**Felis catus YWHAQ – 14-3-3 protein theta [A0A5F5XZJ4]**

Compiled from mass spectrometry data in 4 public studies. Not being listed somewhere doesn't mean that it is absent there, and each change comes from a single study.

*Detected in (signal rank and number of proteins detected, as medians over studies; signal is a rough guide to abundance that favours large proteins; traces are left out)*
oocytes [no. 520 of 3200 (1 study)]
connective tissue [no. 570 of 1800 (1 study)]
heart [no. 350 of 530 (1 study)]
blood serum [no. 1100 of 1600 (1 study)]